Proteins in extracellular vesicles released by Akkermansia muciniphila strain AK39 [1-193 of 1550]

Bacteria shed membrane vesicles into their surroundings, and vesicles from one Akkermansia muciniphila clade can inhibit the growth of another clade and stimulate IgA responses. Vesicles were collected from the cell-free culture supernatant of strain AK39 by filtration, hollow-fibre concentration and ultracentrifugation. Their proteins were then identified and quantified by label-free mass spectrometry against an A. muciniphila reference genome.

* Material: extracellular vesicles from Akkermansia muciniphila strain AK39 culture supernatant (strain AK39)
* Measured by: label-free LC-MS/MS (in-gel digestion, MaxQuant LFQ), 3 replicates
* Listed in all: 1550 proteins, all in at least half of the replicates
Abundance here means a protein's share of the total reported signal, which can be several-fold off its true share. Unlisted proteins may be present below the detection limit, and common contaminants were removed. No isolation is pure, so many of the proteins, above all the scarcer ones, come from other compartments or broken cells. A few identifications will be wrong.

{"id": "WP_102722434.1", "name": "chaperonin GroEL", "abundance (%)": 4.3, "detected_in": "3/3"}
{"id": "WP_022396563.1", "name": "30S ribosomal protein S15", "abundance (%)": 3.3, "detected_in": "3/3"}
{"id": "WP_102721457.1", "name": "hypothetical protein", "abundance (%)": 3.1, "detected_in": "3/3"}
{"id": "rpsJ", "name": "Small ribosomal subunit protein uS10", "abundance (%)": 3, "detected_in": "3/3"}
{"id": "WP_022396876.1", "name": "50S ribosomal protein L18", "abundance (%)": 2.9, "detected_in": "3/3"}
{"id": "WP_102721700.1", "name": "30S ribosomal protein S2", "abundance (%)": 2.7, "detected_in": "3/3"}
{"id": "WP_022398299.1", "name": "hypothetical protein", "abundance (%)": 2.5, "detected_in": "3/3"}
{"id": "WP_022397795.1", "name": "30S ribosomal protein S3", "abundance (%)": 2.3, "detected_in": "3/3"}
{"id": "WP_022396231.1", "name": "type I glyceraldehyde-3-phosphate dehydrogenase", "abundance (%)": 2.2, "detected_in": "3/3"}
{"id": "WP_205575886.1", "name": "hypothetical protein", "abundance (%)": 2.2, "detected_in": "3/3"}
{"id": "WP_146017874.1", "name": "hypothetical protein", "abundance (%)": 2.2, "detected_in": "3/3"}
{"id": "rpmB", "name": "Large ribosomal subunit protein bL28", "abundance (%)": 2.1, "detected_in": "3/3"}
{"id": "WP_012420592.1", "name": "50S ribosomal protein L35", "abundance (%)": 1.9, "detected_in": "3/3"}
{"id": "WP_022397269.1", "name": "50S ribosomal protein L17", "abundance (%)": 1.9, "detected_in": "3/3"}
{"id": "WP_022396949.1", "name": "50S ribosomal protein L1", "abundance (%)": 1.4, "detected_in": "3/3"}
{"id": "WP_022396508.1", "name": "30S ribosomal protein S13", "abundance (%)": 1.3, "detected_in": "3/3"}
{"id": "rpsG", "name": "Small ribosomal subunit protein uS7", "abundance (%)": 1.3, "detected_in": "3/3"}
{"id": "WP_022396512.1", "name": "hypothetical protein", "abundance (%)": 1.3, "detected_in": "3/3"}
{"id": "WP_022396602.1", "name": "50S ribosomal protein L20", "abundance (%)": 1.2, "detected_in": "3/3"}
{"id": "WP_022396002.1", "name": "50S ribosomal protein L13", "abundance (%)": 1.1, "detected_in": "3/3"}
{"id": "WP_022396120.1", "name": "acetolactate synthase small subunit", "abundance (%)": 0.99, "detected_in": "3/3"}
{"id": "WP_102721913.1", "name": "polyribonucleotide nucleotidyltransferase", "abundance (%)": 0.93, "detected_in": "3/3"}
{"id": "WP_012419977.1", "name": "30S ribosomal protein S5", "abundance (%)": 0.86, "detected_in": "3/3"}
{"id": "WP_102722326.1", "name": "O-acetylhomoserine aminocarboxypropyltransferase/cysteine synthase", "abundance (%)": 0.69, "detected_in": "3/3"}
{"id": "WP_022397607.1", "name": "30S ribosomal protein S14", "abundance (%)": 0.68, "detected_in": "3/3"}
{"id": "rplB", "name": "Large ribosomal subunit protein uL2", "abundance (%)": 0.67, "detected_in": "3/3"}
{"id": "WP_022398298.1", "name": "GGGtGRT protein", "abundance (%)": 0.65, "detected_in": "3/3"}
{"id": "WP_022396241.1", "name": "co-chaperone GroES", "abundance (%)": 0.62, "detected_in": "3/3"}
{"id": "WP_012420931.1", "name": "GGGtGRT protein", "abundance (%)": 0.6, "detected_in": "3/3"}
{"id": "WP_102721888.1", "name": "hypothetical protein", "abundance (%)": 0.59, "detected_in": "3/3"}
{"id": "WP_205575880.1", "name": "hypothetical protein", "abundance (%)": 0.56, "detected_in": "3/3"}
{"id": "WP_180971775.1", "name": "autotransporter outer membrane beta-barrel domain-containing protein", "abundance (%)": 0.55, "detected_in": "3/3"}
{"id": "WP_022396903.1", "name": "RNA-binding protein", "abundance (%)": 0.54, "detected_in": "3/3"}
{"id": "WP_012420891.1", "name": "single-stranded DNA-binding protein", "abundance (%)": 0.49, "detected_in": "3/3"}
{"id": "WP_012420775.1", "name": "hypothetical protein", "abundance (%)": 0.47, "detected_in": "3/3"}
{"id": "WP_102722299.1", "name": "hypothetical protein", "abundance (%)": 0.47, "detected_in": "3/3"}
{"id": "WP_022397875.1", "name": "ribosome-associated translation inhibitor RaiA", "abundance (%)": 0.47, "detected_in": "3/3"}
{"id": "tuf", "name": "Elongation factor Tu", "abundance (%)": 0.45, "detected_in": "3/3"}
{"id": "WP_102721103.1", "name": "50S ribosomal protein L6", "abundance (%)": 0.43, "detected_in": "3/3"}
{"id": "WP_022396950.1", "name": "50S ribosomal protein L10", "abundance (%)": 0.43, "detected_in": "3/3"}
{"id": "WP_022398184.1", "name": "ATP phosphoribosyltransferase", "abundance (%)": 0.42, "detected_in": "3/3"}
{"id": "WP_022397757.1", "name": "hypothetical protein", "abundance (%)": 0.4, "detected_in": "3/3"}
{"id": "WP_128153512.1", "name": "phage capsid protein", "abundance (%)": 0.4, "detected_in": "3/3"}
{"id": "WP_102721459.1", "name": "Clp protease ClpP", "abundance (%)": 0.36, "detected_in": "3/3"}
{"id": "WP_102721558.1", "name": "alanine--glyoxylate aminotransferase family protein", "abundance (%)": 0.35, "detected_in": "3/3"}
{"id": "WP_022396629.1", "name": "nucleoside-diphosphate kinase", "abundance (%)": 0.35, "detected_in": "3/3"}
{"id": "WP_205575887.1", "name": "hypothetical protein", "abundance (%)": 0.34, "detected_in": "3/3"}
{"id": "WP_102721580.1", "name": "branched-chain-amino-acid transaminase", "abundance (%)": 0.33, "detected_in": "3/3"}
{"id": "WP_102722298.1", "name": "pyruvate, phosphate dikinase", "abundance (%)": 0.33, "detected_in": "3/3"}
{"id": "WP_102720980.1", "name": "histidine--tRNA ligase", "abundance (%)": 0.32, "detected_in": "3/3"}
{"id": "WP_205597374.1", "name": "tail fiber protein", "abundance (%)": 0.31, "detected_in": "3/3"}
{"id": "rpsD", "name": "Small ribosomal subunit protein uS4", "abundance (%)": 0.31, "detected_in": "3/3"}
{"id": "WP_102721920.1", "name": "hypothetical protein", "abundance (%)": 0.31, "detected_in": "3/3"}
{"id": "WP_022197802.1", "name": "IMP dehydrogenase", "abundance (%)": 0.31, "detected_in": "3/3"}
{"id": "WP_022397738.1", "name": "hypothetical protein", "abundance (%)": 0.31, "detected_in": "3/3"}
{"id": "WP_022396874.1", "name": "30S ribosomal protein S8", "abundance (%)": 0.3, "detected_in": "3/3"}
{"id": "rpsL", "name": "Small ribosomal subunit protein uS12", "abundance (%)": 0.29, "detected_in": "3/3"}
{"id": "WP_102721400.1", "name": "aminoglycoside phosphotransferase family protein", "abundance (%)": 0.29, "detected_in": "3/3"}
{"id": "WP_102721200.1", "name": "sel1 repeat family protein", "abundance (%)": 0.27, "detected_in": "3/3"}
{"id": "WP_102734323.1", "name": "phosphoenolpyruvate carboxykinase (GTP)", "abundance (%)": 0.27, "detected_in": "3/3"}
{"id": "WP_102721773.1", "name": "hypothetical protein", "abundance (%)": 0.26, "detected_in": "3/3"}
{"id": "WP_012419338.1", "name": "integration host factor subunit beta", "abundance (%)": 0.26, "detected_in": "3/3"}
{"id": "WP_102749521.1", "name": "hypothetical protein", "abundance (%)": 0.25, "detected_in": "3/3"}
{"id": "WP_180971782.1", "name": "TlpA family protein disulfide reductase", "abundance (%)": 0.25, "detected_in": "3/3"}
{"id": "WP_022396048.1", "name": "cysteine synthase A", "abundance (%)": 0.25, "detected_in": "3/3"}
{"id": "WP_102722555.1", "name": "phage capsid protein", "abundance (%)": 0.24, "detected_in": "3/3"}
{"id": "WP_022397794.1", "name": "50S ribosomal protein L22", "abundance (%)": 0.24, "detected_in": "3/3"}
{"id": "WP_146018184.1", "name": "hypothetical protein", "abundance (%)": 0.24, "detected_in": "3/3"}
{"id": "WP_012419363.1", "name": "elongation factor G", "abundance (%)": 0.23, "detected_in": "3/3"}
{"id": "WP_180976262.1", "name": "hypothetical protein", "abundance (%)": 0.23, "detected_in": "3/3"}
{"id": "WP_161994234.1", "name": "TonB-dependent receptor", "abundance (%)": 0.23, "detected_in": "3/3"}
{"id": "WP_022396873.1", "name": "50S ribosomal protein L5", "abundance (%)": 0.23, "detected_in": "3/3"}
{"id": "WP_022396003.1", "name": "30S ribosomal protein S9", "abundance (%)": 0.23, "detected_in": "3/3"}
{"id": "WP_012420541.1", "name": "DNA-directed RNA polymerase subunit alpha", "abundance (%)": 0.23, "detected_in": "3/3"}
{"id": "WP_102721730.1", "name": "hypothetical protein", "abundance (%)": 0.23, "detected_in": "3/3"}
{"id": "WP_205575888.1", "name": "hypothetical protein", "abundance (%)": 0.22, "detected_in": "3/3"}
{"id": "rplO", "name": "Large ribosomal subunit protein uL15", "abundance (%)": 0.22, "detected_in": "3/3"}
{"id": "WP_102721878.1", "name": "hypothetical protein", "abundance (%)": 0.22, "detected_in": "3/3"}
{"id": "WP_102722441.1", "name": "hypothetical protein", "abundance (%)": 0.22, "detected_in": "3/3"}
{"id": "WP_022397613.1", "name": "triose-phosphate isomerase", "abundance (%)": 0.21, "detected_in": "3/3"}
{"id": "WP_102721774.1", "name": "hypothetical protein", "abundance (%)": 0.21, "detected_in": "3/3"}
{"id": "WP_022397596.1", "name": "MotA/TolQ/ExbB proton channel family protein", "abundance (%)": 0.21, "detected_in": "3/3"}
{"id": "WP_102722924.1", "name": "methylmalonyl-CoA epimerase", "abundance (%)": 0.21, "detected_in": "3/3"}
{"id": "WP_146019625.1", "name": "hypothetical protein", "abundance (%)": 0.2, "detected_in": "3/3"}
{"id": "WP_022396303.1", "name": "glycine zipper 2TM domain-containing protein", "abundance (%)": 0.2, "detected_in": "3/3"}
{"id": "WP_102721257.1", "name": "ketol-acid reductoisomerase", "abundance (%)": 0.19, "detected_in": "3/3"}
{"id": "WP_022396766.1", "name": "ferritin", "abundance (%)": 0.18, "detected_in": "3/3"}
{"id": "WP_012419773.1", "name": "class II fructose-bisphosphate aldolase", "abundance (%)": 0.18, "detected_in": "3/3"}
{"id": "WP_102722248.1", "name": "NADP-specific glutamate dehydrogenase", "abundance (%)": 0.18, "detected_in": "3/3"}
{"id": "WP_022396944.1", "name": "ATP-dependent Clp protease proteolytic subunit", "abundance (%)": 0.18, "detected_in": "3/3"}
{"id": "WP_022198577.1", "name": "argininosuccinate synthase", "abundance (%)": 0.18, "detected_in": "2/3"}
{"id": "WP_022397246.1", "name": "phosphoribosylanthranilate isomerase", "abundance (%)": 0.18, "detected_in": "3/3"}
{"id": "WP_022198459.1", "name": "30S ribosomal protein S4", "abundance (%)": 0.18, "detected_in": "3/3"}
{"id": "WP_094140598.1", "name": "pyruvate:ferredoxin (flavodoxin) oxidoreductase", "abundance (%)": 0.17, "detected_in": "3/3"}
{"id": "WP_102721994.1", "name": "class II aldolase/adducin family protein", "abundance (%)": 0.17, "detected_in": "3/3"}
{"id": "WP_102722317.1", "name": "phenylalanine--tRNA ligase subunit beta", "abundance (%)": 0.17, "detected_in": "3/3"}
{"id": "WP_180971079.1", "name": "TonB-dependent receptor", "abundance (%)": 0.17, "detected_in": "3/3"}
{"id": "WP_012419973.1", "name": "50S ribosomal protein L5", "abundance (%)": 0.17, "detected_in": "3/3"}
{"id": "WP_102733270.1", "name": "pseudouridine synthase", "abundance (%)": 0.17, "detected_in": "3/3"}
{"id": "WP_022398307.1", "name": "HU family DNA-binding protein", "abundance (%)": 0.16, "detected_in": "3/3"}
{"id": "WP_022396552.1", "name": "type II secretion system GspH family protein", "abundance (%)": 0.16, "detected_in": "3/3"}
{"id": "WP_012420087.1", "name": "transcription termination/antitermination protein NusG", "abundance (%)": 0.16, "detected_in": "3/3"}
{"id": "WP_022397792.1", "name": "30S ribosomal protein S19", "abundance (%)": 0.16, "detected_in": "3/3"}
{"id": "WP_102722863.1", "name": "argininosuccinate synthase", "abundance (%)": 0.16, "detected_in": "3/3"}
{"id": "WP_102722318.1", "name": "phenylalanine--tRNA ligase subunit alpha", "abundance (%)": 0.15, "detected_in": "3/3"}
{"id": "WP_102721588.1", "name": "IMP dehydrogenase", "abundance (%)": 0.15, "detected_in": "3/3"}
{"id": "WP_022396700.1", "name": "enoyl-ACP reductase", "abundance (%)": 0.15, "detected_in": "3/3"}
{"id": "WP_240454381.1", "name": "DNA-directed RNA polymerase subunit beta", "abundance (%)": 0.15, "detected_in": "3/3"}
{"id": "WP_102734592.1", "name": "glucosamine-6-phosphate deaminase", "abundance (%)": 0.14, "detected_in": "3/3"}
{"id": "WP_102722574.1", "name": "50S ribosomal protein L25", "abundance (%)": 0.14, "detected_in": "3/3"}
{"id": "WP_012419300.1", "name": "pseudouridine synthase", "abundance (%)": 0.14, "detected_in": "3/3"}
{"id": "WP_102722303.1", "name": "methylmalonyl-CoA mutase", "abundance (%)": 0.14, "detected_in": "3/3"}
{"id": "WP_102712389.1", "name": "30S ribosomal protein S1", "abundance (%)": 0.14, "detected_in": "3/3"}
{"id": "WP_102722304.1", "name": "methylmalonyl-CoA mutase subunit beta", "abundance (%)": 0.14, "detected_in": "3/3"}
{"id": "WP_240454344.1", "name": "preprotein translocase subunit YajC", "abundance (%)": 0.14, "detected_in": "3/3"}
{"id": "WP_102722300.1", "name": "glucose-6-phosphate isomerase", "abundance (%)": 0.14, "detected_in": "3/3"}
{"id": "argB", "name": "Acetylglutamate kinase", "abundance (%)": 0.13, "detected_in": "3/3"}
{"id": "WP_102731472.1", "name": "RHS repeat protein", "abundance (%)": 0.13, "detected_in": "3/3"}
{"id": "WP_022397736.1", "name": "hypothetical protein", "abundance (%)": 0.13, "detected_in": "3/3"}
{"id": "WP_012420508.1", "name": "ribose-phosphate pyrophosphokinase", "abundance (%)": 0.13, "detected_in": "3/3"}
{"id": "WP_022396481.1", "name": "hypothetical protein", "abundance (%)": 0.13, "detected_in": "3/3"}
{"id": "WP_022396893.1", "name": "acyl carrier protein", "abundance (%)": 0.13, "detected_in": "3/3"}
{"id": "WP_205575926.1", "name": "RHS repeat protein", "abundance (%)": 0.13, "detected_in": "3/3"}
{"id": "WP_102732276.1", "name": "molecular chaperone DnaK", "abundance (%)": 0.13, "detected_in": "3/3"}
{"id": "WP_102722227.1", "name": "DNA topoisomerase III", "abundance (%)": 0.13, "detected_in": "3/3"}
{"id": "WP_102721508.1", "name": "signal recognition particle protein", "abundance (%)": 0.12, "detected_in": "3/3"}
{"id": "WP_022397718.1", "name": "recombinase RecA", "abundance (%)": 0.12, "detected_in": "3/3"}
{"id": "WP_180970951.1", "name": "tryptophan synthase subunit alpha", "abundance (%)": 0.12, "detected_in": "3/3"}
{"id": "WP_012420082.1", "name": "DNA-directed RNA polymerase subunit beta", "abundance (%)": 0.12, "detected_in": "3/3"}
{"id": "WP_022397646.1", "name": "ROK family protein", "abundance (%)": 0.12, "detected_in": "3/3"}
{"id": "WP_022398008.1", "name": "thioredoxin family protein", "abundance (%)": 0.12, "detected_in": "3/3"}
{"id": "WP_102721901.1", "name": "GDP-mannose 4,6-dehydratase", "abundance (%)": 0.12, "detected_in": "3/3"}
{"id": "WP_128153439.1", "name": "hypothetical protein", "abundance (%)": 0.12, "detected_in": "3/3"}
{"id": "WP_102733387.1", "name": "L-fucose isomerase", "abundance (%)": 0.11, "detected_in": "3/3"}
{"id": "WP_012419593.1", "name": "rod shape-determining protein", "abundance (%)": 0.11, "detected_in": "3/3"}
{"id": "WP_022397636.1", "name": "diaminopimelate dehydrogenase", "abundance (%)": 0.11, "detected_in": "3/3"}
{"id": "WP_022398288.1", "name": "bifunctional UDP-3-O-[3-hydroxymyristoyl] N-acetylglucosamine deacetylase/3-hydroxyacyl-ACP dehydratase", "abundance (%)": 0.11, "detected_in": "3/3"}
{"id": "mdh", "name": "Malate dehydrogenase", "abundance (%)": 0.11, "detected_in": "3/3"}
{"id": "WP_102722426.1", "name": "phosphoglycerate kinase", "abundance (%)": 0.11, "detected_in": "3/3"}
{"id": "WP_022197884.1", "name": "ATP-dependent Clp protease proteolytic subunit", "abundance (%)": 0.1, "detected_in": "3/3"}
{"id": "WP_022396542.1", "name": "OmpH family outer membrane protein", "abundance (%)": 0.1, "detected_in": "3/3"}
{"id": "frr", "name": "Ribosome-recycling factor", "abundance (%)": 0.1, "detected_in": "3/3"}
{"id": "WP_102711335.1", "name": "alpha-glucan family phosphorylase", "abundance (%)": 0.1, "detected_in": "3/3"}
{"id": "rplC", "name": "Large ribosomal subunit protein uL3", "abundance (%)": 0.1, "detected_in": "3/3"}
{"id": "rplN", "name": "Large ribosomal subunit protein uL14", "abundance (%)": 0.099, "detected_in": "3/3"}
{"id": "WP_240454348.1", "name": "ribonuclease PH", "abundance (%)": 0.098, "detected_in": "3/3"}
{"id": "WP_012419360.1", "name": "50S ribosomal protein L4", "abundance (%)": 0.098, "detected_in": "3/3"}
{"id": "WP_146018195.1", "name": "hypothetical protein", "abundance (%)": 0.097, "detected_in": "3/3"}
{"id": "WP_022397861.1", "name": "ADP-forming succinate--CoA ligase subunit beta", "abundance (%)": 0.096, "detected_in": "3/3"}
{"id": "WP_102722854.1", "name": "tetratricopeptide repeat protein", "abundance (%)": 0.096, "detected_in": "3/3"}
{"id": "WP_205575895.1", "name": "M15 family metallopeptidase", "abundance (%)": 0.094, "detected_in": "3/3"}
{"id": "WP_022396025.1", "name": "thioredoxin-disulfide reductase", "abundance (%)": 0.093, "detected_in": "3/3"}
{"id": "WP_102721851.1", "name": "NUDIX domain-containing protein", "abundance (%)": 0.093, "detected_in": "3/3"}
{"id": "WP_022397582.1", "name": "phosphoribosylformylglycinamidine synthase subunit PurQ", "abundance (%)": 0.093, "detected_in": "3/3"}
{"id": "WP_022396016.1", "name": "ribonuclease P protein component", "abundance (%)": 0.093, "detected_in": "3/3"}
{"id": "WP_205575946.1", "name": "RHS repeat-associated core domain-containing protein", "abundance (%)": 0.093, "detected_in": "3/3"}
{"id": "WP_102721101.1", "name": "bifunctional metallophosphatase/5-nucleotidase", "abundance (%)": 0.09, "detected_in": "3/3"}
{"id": "WP_102721686.1", "name": "pyruvate:ferredoxin (flavodoxin) oxidoreductase", "abundance (%)": 0.09, "detected_in": "3/3"}
{"id": "WP_022397579.1", "name": "phosphoribosylaminoimidazolesuccinocarboxamide synthase", "abundance (%)": 0.089, "detected_in": "3/3"}
{"id": "WP_146018292.1", "name": "hypothetical protein", "abundance (%)": 0.089, "detected_in": "3/3"}
{"id": "WP_102722696.1", "name": "hypothetical protein", "abundance (%)": 0.089, "detected_in": "3/3"}
{"id": "WP_012419351.1", "name": "30S ribosomal protein S17", "abundance (%)": 0.087, "detected_in": "3/3"}
{"id": "WP_022397808.1", "name": "hypothetical protein", "abundance (%)": 0.087, "detected_in": "3/3"}
{"id": "WP_022398118.1", "name": "50S ribosomal protein L9", "abundance (%)": 0.087, "detected_in": "3/3"}
{"id": "WP_022396315.1", "name": "3-deoxy-8-phosphooctulonate synthase", "abundance (%)": 0.086, "detected_in": "3/3"}
{"id": "WP_102733619.1", "name": "hypothetical protein", "abundance (%)": 0.086, "detected_in": "3/3"}
{"id": "WP_256943663.1", "name": "twin-arginine translocase TatA/TatE family subunit", "abundance (%)": 0.086, "detected_in": "3/3"}
{"id": "WP_012420571.1", "name": "tryptophan synthase subunit beta", "abundance (%)": 0.084, "detected_in": "3/3"}
{"id": "WP_102722867.1", "name": "acetyl-CoA hydrolase/transferase family protein", "abundance (%)": 0.084, "detected_in": "3/3"}
{"id": "WP_022398258.1", "name": "dihydrodipicolinate synthase family protein", "abundance (%)": 0.084, "detected_in": "3/3"}
{"id": "WP_102721949.1", "name": "signal recognition particle-docking protein FtsY", "abundance (%)": 0.083, "detected_in": "3/3"}
{"id": "WP_012420517.1", "name": "serine hydrolase", "abundance (%)": 0.082, "detected_in": "3/3"}
{"id": "WP_022197437.1", "name": "3-oxoacyl-[acyl-carrier-protein] reductase", "abundance (%)": 0.082, "detected_in": "3/3"}
{"id": "WP_022198432.1", "name": "OmpH family outer membrane protein", "abundance (%)": 0.082, "detected_in": "3/3"}
{"id": "WP_022396951.1", "name": "50S ribosomal protein L7/L12", "abundance (%)": 0.081, "detected_in": "3/3"}
{"id": "pgk", "name": "Phosphoglycerate kinase", "abundance (%)": 0.081, "detected_in": "3/3"}
{"id": "WP_022397327.1", "name": "hypothetical protein", "abundance (%)": 0.081, "detected_in": "3/3"}
{"id": "WP_022396311.1", "name": "translation elongation factor Ts", "abundance (%)": 0.08, "detected_in": "3/3"}
{"id": "WP_146019622.1", "name": "hypothetical protein", "abundance (%)": 0.079, "detected_in": "3/3"}
{"id": "WP_205575896.1", "name": "hypothetical protein", "abundance (%)": 0.079, "detected_in": "3/3"}
{"id": "WP_022397704.1", "name": "protein MraZ", "abundance (%)": 0.078, "detected_in": "3/3"}
{"id": "WP_240454296.1", "name": "Amuc_1434 family mucin 2-degrading aspartic protease", "abundance (%)": 0.078, "detected_in": "3/3"}
{"id": "WP_102721460.1", "name": "phage portal protein", "abundance (%)": 0.078, "detected_in": "3/3"}
{"id": "WP_012419293.1", "name": "alpha-glucan family phosphorylase", "abundance (%)": 0.078, "detected_in": "3/3"}
{"id": "WP_128153903.1", "name": "hypothetical protein", "abundance (%)": 0.077, "detected_in": "3/3"}
{"id": "pyrB", "name": "Aspartate carbamoyltransferase catalytic subunit", "abundance (%)": 0.077, "detected_in": "3/3"}
{"id": "WP_022396367.1", "name": "hypothetical protein", "abundance (%)": 0.077, "detected_in": "3/3"}
{"id": "WP_102721117.1", "name": "N-acetylglucosamine-6-phosphate deacetylase", "abundance (%)": 0.076, "detected_in": "3/3"}
{"id": "WP_022396524.1", "name": "6,7-dimethyl-8-ribityllumazine synthase", "abundance (%)": 0.075, "detected_in": "3/3"}
{"id": "WP_102722538.1", "name": "pyridoxal phosphate-dependent aminotransferase", "abundance (%)": 0.075, "detected_in": "3/3"}
{"id": "WP_102722294.1", "name": "adenosylcobalamin-dependent ribonucleoside-diphosphate reductase", "abundance (%)": 0.074, "detected_in": "3/3"}
{"id": "WP_102721202.1", "name": "adenosylhomocysteinase", "abundance (%)": 0.074, "detected_in": "3/3"}
{"id": "WP_102721138.1", "name": "succinate dehydrogenase/fumarate reductase iron-sulfur subunit", "abundance (%)": 0.074, "detected_in": "3/3"}

GroEL and many ribosomal proteins lead the list, a pattern often seen in bacterial vesicle preparations and thought to reflect vesicles formed during cell lysis as well as outer-membrane blebbing. Phage capsid and tail fibre proteins are also detected, so some phage particles probably sediment together with the vesicles. An autotransporter outer-membrane beta-barrel protein and a pEP-anchored protein point to envelope-derived material.